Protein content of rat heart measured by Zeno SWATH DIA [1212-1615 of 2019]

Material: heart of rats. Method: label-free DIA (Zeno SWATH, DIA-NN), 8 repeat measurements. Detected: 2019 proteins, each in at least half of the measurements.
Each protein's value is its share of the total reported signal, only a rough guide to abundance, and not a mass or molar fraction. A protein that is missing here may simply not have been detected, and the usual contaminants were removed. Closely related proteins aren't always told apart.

| gene name | protein name | share (ppm) | found in |
| --- | --- | --- | --- |
| Abhd10 | Palmitoyl-protein thioesterase ABHD10, mitochondrial | 40 | 7/8 |
| Serpind1 | Heparin cofactor 2 | 40 | 8/8 |
| Ctps2 | CTP synthase 2 | 40 | 4/8 |
| Copg2 | Coatomer subunit gamma-2 | 40 | 5/8 |
| Golga4 | Golgin subfamily A member 4 | 40 | 8/8 |
| Ica1 | Islet cell autoantigen 1 | 40 | 7/8 |
| Dpp4 | Dipeptidyl peptidase 4 | 40 | 8/8 |
| Sec31a | Protein transport protein Sec31A | 40 | 8/8 |
| Azgp1 | Zinc-alpha-2-glycoprotein | 40 | 8/8 |
| Macf1 | Microtubule-actin cross-linking factor 1 | 40 | 8/8 |
| Ap2s1 | AP-2 complex subunit sigma | 40 | 8/8 |
| Ppm1b | Protein phosphatase 1B | 40 | 8/8 |
| P08932 | T-kininogen 2 | 40 | 8/8 |
| Uso1 | General vesicular transport factor p115 | 40 | 8/8 |
| Echdc3 | Enoyl-CoA hydratase domain-containing protein 3, mitochondrial | 40 | 8/8 |
| Ilf3 | Interleukin enhancer-binding factor 3 | 40 | 8/8 |
| Atp6v1e1 | V-type proton ATPase subunit E 1 | 40 | 8/8 |
| Slc44a2 | Choline transporter-like protein 2 | 40 | 8/8 |
| Numb | Protein numb homolog | 40 | 8/8 |
| Pecam1 | Platelet endothelial cell adhesion molecule | 39 | 8/8 |
| Alkbh3 | Alpha-ketoglutarate-dependent dioxygenase alkB homolog 3 | 39 | 8/8 |
| Maip1 | m-AAA protease-interacting protein 1, mitochondrial | 39 | 8/8 |
| Csde1 | Cold shock domain-containing protein E1 | 39 | 8/8 |
| Pgrmc2 | Membrane-associated progesterone receptor component 2 | 39 | 8/8 |
| Snrpb | Small nuclear ribonucleoprotein-associated protein B | 39 | 8/8 |
| Capg | Macrophage-capping protein | 39 | 8/8 |
| Cuta | Protein CutA | 39 | 8/8 |
| Cpped1 | Serine/threonine-protein phosphatase CPPED1 | 39 | 8/8 |
| Slc25a46 | Mitochondrial outer membrane protein SLC25A46 | 39 | 8/8 |
| Dlg1 | Disks large homolog 1 | 39 | 8/8 |
| Arl3 | ADP-ribosylation factor-like protein 3 | 39 | 8/8 |
| Ddx4 | Probable ATP-dependent RNA helicase DDX4 | 39 | 8/8 |
| Strn3 | Striatin-3 | 39 | 8/8 |
| Pitpnb | Phosphatidylinositol transfer protein beta isoform | 39 | 8/8 |
| Rab35 | Ras-related protein Rab-35 | 39 | 8/8 |
| Tra2b | Transformer-2 protein homolog beta | 39 | 8/8 |
| Grb14 | Growth factor receptor-bound protein 14 | 38 | 8/8 |
| Nudt5 | ADP-sugar pyrophosphatase | 38 | 8/8 |
| Adi1 | Acireductone dioxygenase | 38 | 8/8 |
| Plin5 | Perilipin-5 | 38 | 8/8 |
| Pfkp | ATP-dependent 6-phosphofructokinase, platelet type | 38 | 8/8 |
| Parp1 | Poly [ADP-ribose] polymerase 1 | 38 | 8/8 |
| Psmb3 | Proteasome subunit beta type-3 | 38 | 8/8 |
| Fkbp9 | Peptidyl-prolyl cis-trans isomerase FKBP9 | 38 | 8/8 |
| Naxd | ATP-dependent (S)-NAD(P)H-hydrate dehydratase | 38 | 8/8 |
| Snap23 | Synaptosomal-associated protein 23 | 38 | 8/8 |
| Kyat1 | Kynurenine--oxoglutarate transaminase 1 | 38 | 8/8 |
| Aox1 | Aldehyde oxidase 1 | 38 | 6/8 |
| Ppm1f | Protein phosphatase 1F | 37 | 8/8 |
| Rab2a | Ras-related protein Rab-2A | 37 | 8/8 |
| Dnah7 | Dynein axonemal heavy chain 7 | 37 | 5/8 |
| Xpo1 | Exportin-1 | 37 | 8/8 |
| Mrps31 | Small ribosomal subunit protein mS31 | 37 | 8/8 |
| F13a1 | Coagulation factor XIII A chain | 37 | 8/8 |
| Bzw1 | eIF5-mimic protein 2 | 37 | 6/8 |
| Eif3e | Eukaryotic translation initiation factor 3 subunit E | 37 | 8/8 |
| Abcb8 | Mitochondrial potassium channel ATP-binding subunit | 37 | 8/8 |
| Tsfm | Elongation factor Ts, mitochondrial | 37 | 8/8 |
| Arhgef7 | Rho guanine nucleotide exchange factor 7 | 37 | 8/8 |
| Thrap3 | Thyroid hormone receptor-associated protein 3 | 37 | 8/8 |
| Plbd1 | Phospholipase B-like 1 | 37 | 8/8 |
| Spryd4 | SPRY domain-containing protein 4 | 37 | 8/8 |
| Ufd1 | Ubiquitin recognition factor in ER-associated degradation protein 1 | 37 | 8/8 |
| Efhd2 | EF-hand domain-containing protein D2 | 37 | 8/8 |
| Arcn1 | Coatomer subunit delta | 37 | 8/8 |
| Dcakd | Dephospho-CoA kinase domain-containing protein | 37 | 8/8 |
| Pfkl | ATP-dependent 6-phosphofructokinase, liver type | 36 | 8/8 |
| Aarsd1 | Alanyl-tRNA editing protein Aarsd1 | 36 | 8/8 |
| Ppp5c | Serine/threonine-protein phosphatase 5 | 36 | 8/8 |
| Pdxk | Pyridoxal kinase | 36 | 8/8 |
| Mrpl42 | Large ribosomal subunit protein mL42 | 36 | 8/8 |
| Septin9 | Septin-9 | 36 | 8/8 |
| Ogt | UDP-N-acetylglucosamine--peptide N-acetylglucosaminyltransferase 110 kDa subunit | 35 | 8/8 |
| Acaca | Acetyl-CoA carboxylase 1 | 35 | 8/8 |
| Gss | Glutathione synthetase | 35 | 8/8 |
| Csnk2b | Casein kinase II subunit beta | 35 | 6/8 |
| Eif6 | Eukaryotic translation initiation factor 6 | 35 | 8/8 |
| Scarb2 | Lysosome membrane protein 2 | 35 | 8/8 |
| Gnaq | Guanine nucleotide-binding protein G(q) subunit alpha | 35 | 8/8 |
| Sumo1 | Small ubiquitin-related modifier 1 | 35 | 8/8 |
| Nit1 | Deaminated glutathione amidase | 35 | 8/8 |
| Pcnp | PEST proteolytic signal-containing nuclear protein | 35 | 8/8 |
| Nudcd2 | NudC domain-containing protein 2 | 35 | 8/8 |
| Glrx2 | Glutaredoxin-2, mitochondrial | 35 | 8/8 |
| Cadm3 | Cell adhesion molecule 3 | 35 | 8/8 |
| Galt | Galactose-1-phosphate uridylyltransferase | 35 | 8/8 |
| Prep | Prolyl endopeptidase | 34 | 8/8 |
| Popdc1 | Popeye domain-containing protein 1 | 34 | 8/8 |
| Csnk2a1 | Casein kinase II subunit alpha | 34 | 8/8 |
| Memo1 | Protein MEMO1 | 34 | 8/8 |
| Mtarc2 | Mitochondrial amidoxime reducing component 2 | 34 | 8/8 |
| Tubb2b | Tubulin beta-2B chain | 34 | 7/8 |
| Eif3i | Eukaryotic translation initiation factor 3 subunit I | 34 | 8/8 |
| Dynlrb1 | Dynein light chain roadblock-type 1 | 34 | 8/8 |
| Mink1 | Misshapen-like kinase 1 | 34 | 4/8 |
| Picalm | Phosphatidylinositol-binding clathrin assembly protein | 34 | 7/8 |
| Pcyt1a | Choline-phosphate cytidylyltransferase A | 34 | 8/8 |
| Gpt | Alanine aminotransferase 1 | 34 | 8/8 |
| Slc12a7 | Solute carrier family 12 member 7 | 34 | 8/8 |
| Lamp2 | Lysosome-associated membrane glycoprotein 2 | 34 | 8/8 |
| Limd1 | LIM domain-containing protein 1 | 33 | 8/8 |
| Atp2b1 | Plasma membrane calcium-transporting ATPase 1 | 33 | 8/8 |
| Rabggta | Geranylgeranyl transferase type-2 subunit alpha | 33 | 8/8 |
| Stk24 | Serine/threonine-protein kinase 24 | 33 | 8/8 |
| Fmc1 | Protein FMC1 homolog | 33 | 8/8 |
| Emc8 | ER membrane protein complex subunit 8 | 33 | 8/8 |
| Cfd | Complement factor D | 33 | 8/8 |
| Nadk2 | NAD kinase 2, mitochondrial | 33 | 8/8 |
| Cav2 | Caveolin-2 | 33 | 8/8 |
| Add3 | Gamma-adducin | 33 | 8/8 |
| Nudt3 | Diphosphoinositol polyphosphate phosphohydrolase 1 | 33 | 8/8 |
| Rock1 | Rho-associated protein kinase 1 | 33 | 8/8 |
| Ubl4a | Ubiquitin-like protein 4A | 33 | 8/8 |
| Dnaja1 | DnaJ homolog subfamily A member 1 | 33 | 8/8 |
| Blvra | Biliverdin reductase A | 33 | 8/8 |
| Sbds | Ribosome maturation protein SBDS | 33 | 8/8 |
| Thop1 | Thimet oligopeptidase | 33 | 8/8 |
| Aldh3a2 | Aldehyde dehydrogenase family 3 member A2 | 32 | 8/8 |
| Dnajc8 | DnaJ homolog subfamily C member 8 | 32 | 8/8 |
| Lrrc46 | Leucine-rich repeat-containing protein 46 | 32 | 5/8 |
| Dab2 | Disabled homolog 2 | 32 | 8/8 |
| Ostf1 | Osteoclast-stimulating factor 1 | 32 | 8/8 |
| Mrpl10 | Large ribosomal subunit protein uL10m | 32 | 8/8 |
| Xpnpep1 | Xaa-Pro aminopeptidase 1 | 32 | 8/8 |
| Snx27 | Sorting nexin-27 | 32 | 8/8 |
| Map6 | Microtubule-associated protein 6 | 32 | 8/8 |
| Afdn | Afadin | 32 | 8/8 |
| Hmgn5 | High mobility group nucleosome-binding domain-containing protein 5 | 32 | 8/8 |
| Wnk1 | Serine/threonine-protein kinase WNK1 | 32 | 8/8 |
| Cdnf | Cerebral dopamine neurotrophic factor | 32 | 8/8 |
| Usp2 | Ubiquitin carboxyl-terminal hydrolase 2 | 32 | 7/8 |
| Sec13 | Protein SEC13 homolog | 32 | 8/8 |
| Tor1aip1 | Torsin-1A-interacting protein 1 | 32 | 8/8 |
| Nsf | Vesicle-fusing ATPase | 32 | 8/8 |
| Ubxn1 | UBX domain-containing protein 1 | 32 | 8/8 |
| Retsat | All-trans-retinol 13,14-reductase | 32 | 8/8 |
| F12 | Coagulation factor XII | 32 | 8/8 |
| Top1 | DNA topoisomerase 1 | 32 | 8/8 |
| Cacybp | Calcyclin-binding protein | 32 | 8/8 |
| Adrm1 | Proteasomal ubiquitin receptor ADRM1 | 31 | 7/8 |
| Acaa1a | 3-ketoacyl-CoA thiolase A, peroxisomal | 31 | 8/8 |
| Mapkapk3 | MAP kinase-activated protein kinase 3 | 31 | 7/8 |
| Snx1 | Sorting nexin-1 | 31 | 8/8 |
| Cpn1 | Carboxypeptidase N catalytic chain | 31 | 8/8 |
| Acly | ATP-citrate synthase | 31 | 8/8 |
| Sod3 | Extracellular superoxide dismutase [Cu-Zn] | 31 | 8/8 |
| Cacna2d1 | Voltage-dependent calcium channel subunit alpha-2/delta-1 | 31 | 8/8 |
| Copb1 | Coatomer subunit beta | 31 | 8/8 |
| Dut | Deoxyuridine 5'-triphosphate nucleotidohydrolase | 31 | 8/8 |
| Prkag1 | 5'-AMP-activated protein kinase subunit gamma-1 | 31 | 8/8 |
| Ciapin1 | Anamorsin | 31 | 8/8 |
| Dmac2 | Distal membrane-arm assembly complex protein 2 | 31 | 7/8 |
| Dao | D-amino-acid oxidase | 31 | 8/8 |
| Snf8 | Vacuolar-sorting protein SNF8 | 31 | 7/8 |
| Nlrx1 | NLR family member X1 | 31 | 8/8 |
| Ankrd1 | Ankyrin repeat domain-containing protein 1 | 31 | 8/8 |
| Syn2 | Synapsin-2 | 30 | 7/8 |
| Inppl1 | Phosphatidylinositol 3,4,5-trisphosphate 5-phosphatase 2 | 30 | 8/8 |
| Gk | Glycerol kinase | 30 | 8/8 |
| Ruvbl1 | RuvB-like 1 | 30 | 8/8 |
| Ide | Insulin-degrading enzyme | 30 | 8/8 |
| Ppp1r2 | Protein phosphatase inhibitor 2 | 30 | 8/8 |
| Tmx2 | Thioredoxin-related transmembrane protein 2 | 30 | 8/8 |
| Crtc2 | CREB-regulated transcription coactivator 2 | 30 | 5/8 |
| Supv3l1 | ATP-dependent RNA helicase SUPV3L1, mitochondrial | 30 | 7/8 |
| Ada | Adenosine deaminase | 30 | 8/8 |
| Mrrf | Ribosome-recycling factor, mitochondrial | 30 | 8/8 |
| Agrn | Agrin | 30 | 7/8 |
| Gphn | Gephyrin | 30 | 8/8 |
| Ptgis | Prostacyclin synthase | 30 | 8/8 |
| Rpl18a | Large ribosomal subunit protein eL20 | 30 | 8/8 |
| Ddx46 | Probable ATP-dependent RNA helicase DDX46 | 30 | 8/8 |
| Ndufaf5 | Arginine-hydroxylase NDUFAF5, mitochondrial | 29 | 7/8 |
| Srprb | Signal recognition particle receptor subunit beta | 29 | 8/8 |
| Anp32e | Acidic leucine-rich nuclear phosphoprotein 32 family member E | 29 | 8/8 |
| Napa | Alpha-soluble NSF attachment protein | 29 | 8/8 |
| Rbp1 | Retinol-binding protein 1 | 29 | 8/8 |
| Klc1 | Kinesin light chain 1 | 29 | 8/8 |
| Uba3 | NEDD8-activating enzyme E1 catalytic subunit | 29 | 7/8 |
| Mfn2 | Mitofusin-2 | 29 | 7/8 |
| Armc10 | Armadillo repeat-containing protein 10 | 29 | 7/8 |
| Sec22b | Vesicle-trafficking protein SEC22b | 29 | 8/8 |
| Prune1 | Exopolyphosphatase PRUNE1 | 29 | 8/8 |
| Pter | N-acetyltaurine hydrolase | 29 | 8/8 |
| Esyt1 | Extended synaptotagmin-1 | 29 | 8/8 |
| Dek | Protein DEK | 29 | 8/8 |
| Ccs | Copper chaperone for superoxide dismutase | 29 | 8/8 |
| Eif3g | Eukaryotic translation initiation factor 3 subunit G | 29 | 8/8 |
| Cdc42bpb | Serine/threonine-protein kinase MRCK beta | 28 | 8/8 |
| Prmt1 | Protein arginine N-methyltransferase 1 | 28 | 8/8 |
| Gripap1 | GRIP1-associated protein 1 | 28 | 7/8 |
| Mrpl17 | Large ribosomal subunit protein bL17m | 28 | 7/8 |
| Lyn | Tyrosine-protein kinase Lyn | 28 | 8/8 |
| Hmox2 | Heme oxygenase 2 | 28 | 8/8 |
| Mrpl16 | Large ribosomal subunit protein uL16m | 28 | 8/8 |
| Acbd3 | Golgi resident protein GCP60 | 28 | 7/8 |
| Sh3gl1 | Endophilin-A2 | 28 | 7/8 |
| Mt-nd1 | NADH-ubiquinone oxidoreductase chain 1 | 28 | 8/8 |
| Plpp3 | Phospholipid phosphatase 3 | 28 | 7/8 |
| Htra4 | Serine protease HTR4 | 28 | 4/8 |
| Stoml2 | Stomatin-like protein 2, mitochondrial | 28 | 8/8 |
| Nolc1 | Nucleolar and coiled-body phosphoprotein 1 | 28 | 7/8 |
| Cr1l | Complement component receptor 1-like protein | 28 | 8/8 |
| Zc3h15 | Zinc finger CCCH domain-containing protein 15 | 28 | 8/8 |
| Cyb5r1 | NADH-cytochrome b5 reductase 1 | 28 | 8/8 |
| Puf60 | Poly(U)-binding-splicing factor PUF60 | 28 | 8/8 |
| Dpp7 | Dipeptidyl peptidase 2 | 28 | 8/8 |
| Eif3b | Eukaryotic translation initiation factor 3 subunit B | 28 | 8/8 |
| Agfg1 | Arf-GAP domain and FG repeat-containing protein 1 | 28 | 7/8 |
| Cd2ap | CD2-associated protein | 27 | 8/8 |
| Grb2 | Growth factor receptor-bound protein 2 | 27 | 7/8 |
| Vps28 | Vacuolar protein sorting-associated protein 28 homolog | 27 | 7/8 |
| Ubqln1 | Ubiquilin-1 | 27 | 8/8 |
| Dpp3 | Dipeptidyl peptidase 3 | 27 | 8/8 |
| Kpna1 | Importin subunit alpha-5 | 27 | 8/8 |
| Mrpl24 | Large ribosomal subunit protein uL24m | 27 | 8/8 |
| Edf1 | Endothelial differentiation-related factor 1 | 27 | 8/8 |
| Capn1 | Calpain-1 catalytic subunit | 27 | 8/8 |
| Tars2 | Threonine--tRNA ligase, mitochondrial | 27 | 8/8 |
| Rcn3 | Reticulocalbin-3 | 27 | 8/8 |
| Rbmxl1 | RNA binding motif protein, X-linked-like-1 | 27 | 8/8 |
| Cops3 | COP9 signalosome complex subunit 3 | 27 | 8/8 |
| Arfgap2 | ADP-ribosylation factor GTPase-activating protein 2 | 27 | 8/8 |
| Msra | Mitochondrial peptide methionine sulfoxide reductase | 27 | 8/8 |
| Osgep | tRNA N6-adenosine threonylcarbamoyltransferase | 27 | 8/8 |
| Myo1b | Unconventional myosin-Ib | 27 | 8/8 |
| Emd | Emerin | 27 | 8/8 |
| Sncg | Gamma-synuclein | 27 | 8/8 |
| Ist1 | IST1 homolog | 27 | 6/8 |
| Lpl | Lipoprotein lipase | 27 | 8/8 |
| Amacr | Alpha-methylacyl-CoA racemase | 27 | 8/8 |
| Gls | Glutaminase kidney isoform, mitochondrial | 26 | 8/8 |
| Atp2b4 | Plasma membrane calcium-transporting ATPase 4 | 26 | 7/8 |
| Celf2 | CUGBP Elav-like family member 2 | 26 | 8/8 |
| Pir | Pirin | 26 | 8/8 |
| Mrps15 | Small ribosomal subunit protein uS15m | 26 | 8/8 |
| Asrgl1 | Isoaspartyl peptidase/L-asparaginase | 26 | 8/8 |
| Armt1 | Damage-control phosphatase ARMT1 | 26 | 8/8 |
| Git1 | ARF GTPase-activating protein GIT1 | 26 | 8/8 |
| Dctn4 | Dynactin subunit 4 | 26 | 8/8 |
| Prpsap2 | Phosphoribosyl pyrophosphate synthase-associated protein 2 | 26 | 8/8 |
| Eif3h | Eukaryotic translation initiation factor 3 subunit H | 26 | 8/8 |
| Akt1 | RAC-alpha serine/threonine-protein kinase | 26 | 7/8 |
| Mob4 | MOB-like protein phocein | 26 | 8/8 |
| Snx5 | Sorting nexin-5 | 26 | 8/8 |
| Tsg101 | Tumor susceptibility gene 101 protein | 26 | 8/8 |
| Lrp2 | Low-density lipoprotein receptor-related protein 2 | 26 | 5/8 |
| Vps45 | Vacuolar protein sorting-associated protein 45 | 26 | 7/8 |
| Naaa | N-acylethanolamine-hydrolyzing acid amidase | 26 | 5/8 |
| Ptk2 | Focal adhesion kinase 1 | 26 | 6/8 |
| Ssb | Lupus La protein homolog | 26 | 8/8 |
| Slk | STE20-like serine/threonine-protein kinase | 26 | 8/8 |
| Acox1 | Peroxisomal acyl-coenzyme A oxidase 1 | 26 | 8/8 |
| Fbxo6 | F-box only protein 6 | 26 | 8/8 |
| Mfge8 | Lactadherin | 26 | 8/8 |
| Clasp2 | CLIP-associating protein 2 | 25 | 8/8 |
| Tmsb4x | Thymosin beta-4 | 25 | 8/8 |
| Pcna | Proliferating cell nuclear antigen | 25 | 8/8 |
| Bdh2 | Dehydrogenase/reductase SDR family member 6 | 25 | 8/8 |
| Nup93 | Nuclear pore complex protein Nup93 | 25 | 8/8 |
| Itpr1 | Inositol 1,4,5-trisphosphate-gated calcium channel ITPR1 | 25 | 4/8 |
| Ndufaf6 | NADH dehydrogenase (ubiquinone) complex I, assembly factor 6 | 25 | 8/8 |
| S100a8 | Protein S100-A8 | 25 | 6/8 |
| Map2k2 | Dual specificity mitogen-activated protein kinase kinase 2 | 25 | 7/8 |
| Aip | AH receptor-interacting protein | 25 | 8/8 |
| Nrdc | Nardilysin | 25 | 7/8 |
| Urod | Uroporphyrinogen decarboxylase | 25 | 8/8 |
| Rabggtb | Geranylgeranyl transferase type-2 subunit beta | 25 | 8/8 |
| Tgfb1i1 | Transforming growth factor beta-1-induced transcript 1 protein | 25 | 8/8 |
| Nptn | Neuroplastin | 25 | 7/8 |
| Herc4 | Probable E3 ubiquitin-protein ligase HERC4 | 25 | 6/8 |
| Lyrm1 | LYR motif-containing protein 1 | 25 | 8/8 |
| Krt19 | Keratin, type I cytoskeletal 19 | 25 | 8/8 |
| Mrpl46 | Large ribosomal subunit protein mL46 | 25 | 8/8 |
| Homer1 | Homer protein homolog 1 | 25 | 8/8 |
| P4ha1 | Prolyl 4-hydroxylase subunit alpha-1 | 25 | 8/8 |
| Glrx | Glutaredoxin-1 | 25 | 8/8 |
| Emc2 | ER membrane protein complex subunit 2 | 24 | 8/8 |
| Atxn10 | Ataxin-10 | 24 | 7/8 |
| Rab12 | Ras-related protein Rab-12 | 24 | 8/8 |
| Tollip | Toll-interacting protein | 24 | 8/8 |
| Rexo2 | Oligoribonuclease, mitochondrial | 24 | 6/8 |
| Dnajc3 | DnaJ homolog subfamily C member 3 | 24 | 7/8 |
| Stat3 | Signal transducer and activator of transcription 3 | 24 | 8/8 |
| Dcxr | L-xylulose reductase | 24 | 8/8 |
| Vps33b | Vacuolar protein sorting-associated protein 33B | 24 | 8/8 |
| Metap2 | Methionine aminopeptidase 2 | 24 | 8/8 |
| Hdhd2 | Haloacid dehalogenase-like hydrolase domain-containing protein 2 | 24 | 8/8 |
| Cul3 | Cullin-3 | 24 | 8/8 |
| Ahcyl1 | S-adenosylhomocysteine hydrolase-like protein 1 | 24 | 7/8 |
| Akt2 | RAC-beta serine/threonine-protein kinase | 24 | 8/8 |
| Clic5 | Chloride intracellular channel protein 5 | 24 | 6/8 |
| Rbm8a | RNA-binding protein 8A | 24 | 8/8 |
| Oplah | 5-oxoprolinase | 24 | 8/8 |
| Glg1 | Golgi apparatus protein 1 | 24 | 6/8 |
| Ftl1 | Ferritin light chain 1 | 24 | 8/8 |
| Celf1 | CUGBP Elav-like family member 1 | 24 | 8/8 |
| Srsf6 | Serine/arginine-rich splicing factor 6 | 23 | 6/8 |
| Sh3glb2 | Endophilin-B2 | 23 | 8/8 |
| Arf4 | ADP-ribosylation factor 4 | 23 | 8/8 |
| Hexb | Beta-hexosaminidase subunit beta | 23 | 6/8 |
| Tgfbr3 | Transforming growth factor beta receptor type 3 | 23 | 7/8 |
| Smc1a | Structural maintenance of chromosomes protein 1A | 23 | 8/8 |
| Ppp1r9b | Neurabin-2 | 23 | 6/8 |
| Nudt2 | Bis(5'-nucleosyl)-tetraphosphatase [asymmetrical] | 23 | 8/8 |
| Pank4 | 4'-phosphopantetheine phosphatase | 23 | 8/8 |
| Tars1 | Threonine--tRNA ligase 1, cytoplasmic | 23 | 8/8 |
| Copg1 | Coatomer subunit gamma-1 | 23 | 8/8 |
| Oga | Protein O-GlcNAcase | 23 | 7/8 |
| Ube2z | Ubiquitin-conjugating enzyme E2 Z | 23 | 6/8 |
| Lbr | Delta(14)-sterol reductase LBR | 23 | 7/8 |
| Slc25a42 | Mitochondrial coenzyme A transporter SLC25A42 | 23 | 8/8 |
| Nasp | Nuclear autoantigenic sperm protein | 23 | 8/8 |
| Mfn1 | Mitofusin-1 | 23 | 8/8 |
| Tpr | Nucleoprotein TPR | 23 | 8/8 |
| Vps29 | Vacuolar protein sorting-associated protein 29 | 23 | 8/8 |
| Mrps26 | Small ribosomal subunit protein mS26 | 23 | 8/8 |
| Fmo1 | Flavin-containing monooxygenase 1 | 23 | 4/8 |
| Wdr77 | Methylosome protein WDR77 | 22 | 8/8 |
| Trim54 | Tripartite motif-containing protein 54 | 22 | 8/8 |
| RT1-Db1 | Rano class II histocompatibility antigen, D-1 beta chain | 22 | 8/8 |
| Mlec | Malectin | 22 | 8/8 |
| Gfm2 | Ribosome-releasing factor 2, mitochondrial | 22 | 8/8 |
| Vwa5a | von Willebrand factor A domain-containing protein 5A | 22 | 8/8 |
| Mcfd2 | Multiple coagulation factor deficiency protein 2 homolog | 22 | 8/8 |
| Steap4 | Metalloreductase STEAP4 | 22 | 8/8 |
| Ube2d2 | Ubiquitin-conjugating enzyme E2 D2 | 22 | 5/8 |
| Dnajb6 | DnaJ homolog subfamily B member 6 | 22 | 8/8 |
| Lrpap1 | Alpha-2-macroglobulin receptor-associated protein | 22 | 8/8 |
| Gsk3a | Glycogen synthase kinase-3 alpha | 22 | 8/8 |
| Pon2 | Serum paraoxonase/arylesterase 2 | 22 | 7/8 |
| Ciao1 | Probable cytosolic iron-sulfur protein assembly protein CIAO1 | 22 | 7/8 |
| Tomm34 | Mitochondrial import receptor subunit TOM34 | 22 | 8/8 |
| Epn1 | Epsin-1 | 22 | 7/8 |
| Pam | Peptidylglycine alpha-amidating monooxygenase | 22 | 8/8 |
| Fdps | Farnesyl pyrophosphate synthase | 22 | 8/8 |
| Wasl | Actin nucleation-promoting factor WASL | 22 | 7/8 |
| Prkra | Interferon-inducible double-stranded RNA-dependent protein kinase activator A | 22 | 8/8 |
| Cpne1 | Copine-1 | 22 | 8/8 |
| Rpl28 | Large ribosomal subunit protein eL28 | 22 | 8/8 |
| Nudt9 | ADP-ribose pyrophosphatase, mitochondrial | 22 | 7/8 |
| Mgll | Monoglyceride lipase | 22 | 8/8 |
| Uggt1 | UDP-glucose:glycoprotein glucosyltransferase 1 | 21 | 8/8 |
| Tmed5 | Transmembrane emp24 domain-containing protein 5 | 21 | 5/8 |
| Nln | Neurolysin, mitochondrial | 21 | 8/8 |
| Exoc4 | Exocyst complex component 4 | 21 | 8/8 |
| Vcpip1 | Deubiquitinating protein VCPIP1 | 21 | 7/8 |
| Stk39 | STE20/SPS1-related proline-alanine-rich protein kinase | 21 | 7/8 |
| C8b | Complement component C8 beta chain | 21 | 8/8 |
| Stx17 | Syntaxin-17 | 21 | 7/8 |
| Ntmt1 | N-terminal Xaa-Pro-Lys N-methyltransferase 1 | 21 | 8/8 |
| Pacs1 | Phosphofurin acidic cluster sorting protein 1 | 21 | 8/8 |
| Preb | Guanine nucleotide-exchange factor SEC12 | 21 | 8/8 |
| Mrpl3 | Large ribosomal subunit protein uL3m | 21 | 8/8 |
| Snrnp200 | U5 small nuclear ribonucleoprotein 200 kDa helicase | 21 | 8/8 |
| Aimp2 | Aminoacyl tRNA synthase complex-interacting multifunctional protein 2 | 21 | 8/8 |
| Mrpl23 | Large ribosomal subunit protein uL23m | 21 | 8/8 |
| Psip1 | PC4 and SFRS1-interacting protein | 21 | 8/8 |
| Phldb1 | Pleckstrin homology-like domain family B member 1 | 21 | 8/8 |
| Grin2b | Glutamate receptor ionotropic, NMDA 2B | 21 | 5/8 |
| Pdcd6 | Programmed cell death protein 6 | 21 | 8/8 |
| Usp15 | Ubiquitin carboxyl-terminal hydrolase 15 | 21 | 8/8 |
| Zranb2 | Zinc finger Ran-binding domain-containing protein 2 | 20 | 7/8 |
| Dock9 | Dedicator of cytokinesis protein 9 | 20 | 5/8 |
| Nap1l1 | Nucleosome assembly protein 1-like 1 | 20 | 6/8 |
| Abhd16a | Phosphatidylserine lipase ABHD16A | 20 | 8/8 |
| Prkab1 | 5'-AMP-activated protein kinase subunit beta-1 | 20 | 8/8 |
| Mat2b | Methionine adenosyltransferase 2 subunit beta | 20 | 8/8 |
| Psmb9 | Proteasome subunit beta type-9 | 20 | 7/8 |
| Isyna1 | Inositol-3-phosphate synthase 1 | 20 | 7/8 |
| Plcb4 | 1-phosphatidylinositol 4,5-bisphosphate phosphodiesterase beta-4 | 20 | 8/8 |
| Cpne9 | Copine-9 | 20 | 6/8 |
| Pdcl3 | Phosducin-like protein 3 | 20 | 7/8 |
| Erap1 | Endoplasmic reticulum aminopeptidase 1 | 20 | 8/8 |
| Sirt2 | NAD-dependent protein deacetylase sirtuin-2 | 20 | 8/8 |
| Ppm1g | Protein phosphatase 1G | 20 | 7/8 |
| Cyp2a2 | Cytochrome P450 2A2 | 20 | 4/8 |
| Ccdc47 | PAT complex subunit CCDC47 | 20 | 7/8 |
| G6pdx | Glucose-6-phosphate 1-dehydrogenase | 20 | 8/8 |
| Galk2 | N-acetylgalactosamine kinase | 20 | 8/8 |
| Farsa | Phenylalanine--tRNA ligase alpha subunit | 19 | 8/8 |
| Npl | N-acetylneuraminate lyase | 19 | 6/8 |
| Pelo | Protein pelota homolog | 19 | 7/8 |
| Rnps1 | RNA-binding protein with serine-rich domain 1 | 19 | 8/8 |
| Plcd1 | 1-phosphatidylinositol 4,5-bisphosphate phosphodiesterase delta-1 | 19 | 8/8 |
| Mcts1 | Malignant T-cell-amplified sequence 1 | 19 | 8/8 |
| Mrpl2 | Large ribosomal subunit protein uL2m | 19 | 8/8 |
| Yme1l1 | ATP-dependent zinc metalloprotease YME1L1 | 19 | 7/8 |
| Lgals3 | Galectin-3 | 19 | 8/8 |
| Ap1m1 | AP-1 complex subunit mu-1 | 19 | 6/8 |
| Vti1b | Vesicle transport through interaction with t-SNAREs homolog 1B | 19 | 5/8 |
| Epb41l1 | Band 4.1-like protein 1 | 19 | 8/8 |
| F9 | Coagulation factor IX | 19 | 7/8 |
| Mri1 | Methylthioribose-1-phosphate isomerase | 19 | 8/8 |
| Cd38 | ADP-ribosyl cyclase/cyclic ADP-ribose hydrolase 1 | 19 | 6/8 |
| Rhot2 | Mitochondrial Rho GTPase 2 | 19 | 8/8 |
| Vwa1 | von Willebrand factor A domain-containing protein 1 | 19 | 7/8 |
| Gbp2 | Guanylate-binding protein 2 | 19 | 8/8 |
| Pfn2 | Profilin-2 | 19 | 8/8 |
| Myo1d | Unconventional myosin-Id | 19 | 7/8 |
| Tpmt | Thiopurine S-methyltransferase | 19 | 8/8 |
| Chchd4 | Mitochondrial intermembrane space import and assembly protein 40 | 19 | 7/8 |
| Niban1 | Protein Niban 1 | 19 | 7/8 |
| Pycr3 | Pyrroline-5-carboxylate reductase 3 | 19 | 8/8 |